## Danio rerio arpp19 (cAMP-regulated phosphoprotein 19)

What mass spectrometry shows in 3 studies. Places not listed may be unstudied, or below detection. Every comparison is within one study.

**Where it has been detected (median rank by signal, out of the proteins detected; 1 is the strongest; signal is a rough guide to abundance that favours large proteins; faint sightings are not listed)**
liver	rank 2700 of 5200 (1 study)
larva	rank 3500 of 6000 (1 study)
embryo	rank 5300 of 7700 (1 study)